Title: Family with sequence similarity 126 member A isoform 3 (FAM126A) in Homo sapiens [A0A0S2Z6M9]

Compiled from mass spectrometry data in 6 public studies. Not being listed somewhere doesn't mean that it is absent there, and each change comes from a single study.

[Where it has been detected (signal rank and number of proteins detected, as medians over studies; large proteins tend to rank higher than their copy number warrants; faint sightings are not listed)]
gingival fibroblasts (Homo sapiens with Human alphaherpesvirus 1) — #2300 of 5200 (1 study)
NALM-6 cells — #3600 of 8100 (1 study)
coronary artery smooth muscle cells — #2500 of 3600 (2 studies, 2300 to 2600)
MD55A3 cells — #5300 of 7700 (1 study)

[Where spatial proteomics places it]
plasma membrane — HEK293 cells

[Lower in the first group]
HSV-1 infection 48 h vs 0 h, in human gingival fibroblasts cultured in vitro: 1.5× (n=3)
HSV-1 infection 72 h vs 0 h, in human gingival fibroblasts cultured in vitro: 1.5× (n=3)